== PF3D7_0821000 (Dynamin N-terminal domain-containing protein), Plasmodium falciparum ==

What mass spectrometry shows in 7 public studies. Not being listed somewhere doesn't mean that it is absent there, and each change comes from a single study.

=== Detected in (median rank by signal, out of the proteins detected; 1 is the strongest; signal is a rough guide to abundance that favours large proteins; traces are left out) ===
  gametocytes  rank 410 of 4300 (1 study)
  cultured cells  rank 830 of 3800 (2 studies, 500 to 1200)
  asexual blood stage (Plasmodium falciparum with Homo sapiens)  rank 1400 of 5900 (1 study)
  cultured cells (Plasmodium falciparum with Homo sapiens)  rank 1300 of 2500 (1 study)
  stage V gametocytes  rank 1500 of 2300 (1 study)

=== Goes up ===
  GD1 knockout vs wild type, day 5 [Plasmodium falciparum gametocytes in cultured human red blood cells]: 1.7× (n=5)

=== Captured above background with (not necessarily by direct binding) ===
  rapalog-induced miniTurbo recruitment to PfVAP vs no rapalog [streptavidin pull-downs from Plasmodium falciparum 3D7 blood-stage parasites expressing 2xFKBP-PfVAP and FRB-miniTurbo]: 5.3× (n=3)
  probe 1590 pull-down vs DMSO control [probe pull-downs from saponin-freed Plasmodium falciparum 3D7 blood-stage parasites]: quantified only in probe 1590 (n=3)
  probe 1591 pull-down vs DMSO control [probe pull-downs from saponin-freed Plasmodium falciparum 3D7 blood-stage parasites]: quantified only in probe 1591 (n=3)